# Day 13 versus day 10 horse embryos: whole-conceptus proteome

Whole horse embryos were flushed from the uterus on day 10 or day 13 after ovulation, during the period of maternal recognition of pregnancy, when the spherical conceptus grows quickly and produces steroid hormones. Day-13 embryos are considerably larger than day-10 ones.

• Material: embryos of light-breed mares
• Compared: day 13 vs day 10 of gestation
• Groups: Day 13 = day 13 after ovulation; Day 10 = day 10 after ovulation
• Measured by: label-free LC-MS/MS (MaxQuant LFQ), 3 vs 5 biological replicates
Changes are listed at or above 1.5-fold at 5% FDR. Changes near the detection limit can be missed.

Of 669 proteins compared, 3 were higher and 1 lower in “Day 13” than in “Day 10”.

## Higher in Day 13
• CYP17A1, Steroid 17-alpha-hydroxylase/17,20 lyase — 2.9x, 3/3 agree
• XP_023492402.1, annexin A2 isoform X1 — 2.1x, 3/3 agree
• XP_023503757.1, cytosolic non-specific dipeptidase — 2.1x, 3/3 agree

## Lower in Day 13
• XP_023499607.1, serine hydroxymethyltransferase, mitochondrial isoform X2 — 1.8x, 3/3 agree

Steroid 17-alpha-hydroxylase/17,20-lyase (CYP17A1), which produces androgen precursors for oestrogen synthesis, is higher on day 13, as are annexin A2 and cytosolic non-specific dipeptidase. Some day-13 embryos broke during flushing, so contact with uterine fluid may differ between the groups.